== RSL1D1 (Uncharacterized protein) in Gallus gallus ==

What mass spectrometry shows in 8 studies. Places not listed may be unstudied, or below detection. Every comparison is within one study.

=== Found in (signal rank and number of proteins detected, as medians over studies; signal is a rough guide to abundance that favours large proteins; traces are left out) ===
- chondrogenic micromass culture | no. 410 of 5900 (1 study)
- DT40 cells | no. 480 of 5100 (2 studies, 410 to 550)
- bursa of Fabricius (Gallus gallus with Reticuloendotheliosis virus) | no. 880 of 5600 (1 study)
- midbrain | no. 980 of 5800 (1 study)
- embryonic fibroblasts | no. 1000 of 2300 (1 study)
- liver | no. 1800 of 5300 (1 study)

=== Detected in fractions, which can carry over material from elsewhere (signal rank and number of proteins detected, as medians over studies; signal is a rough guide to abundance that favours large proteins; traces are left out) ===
- DT40 cells, chromatin | no. 280 of 4200 (1 study)

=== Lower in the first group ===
- day 15 vs day 1 of chondrogenic culture, in chondrogenic micromass cultures from chicken embryonic limb bud chondroprogenitor cells: 2.2x (n=3)
- day 6 vs day 1 of chondrogenic culture, in chondrogenic micromass cultures from chicken embryonic limb bud chondroprogenitor cells: 3.3x (n=3)

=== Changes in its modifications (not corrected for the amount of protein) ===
- S338 phosphorylation (A0A1D5NWM7): 4 h incubation at 37.8 °C vs diapause, in chicken embryos (blastoderm): 1.7x higher (n=3)
- S380 phosphorylation (A0A1D5NWM7): 4 h incubation at 37.8 °C vs diapause, in chicken embryos (blastoderm): 1.4x higher (n=3)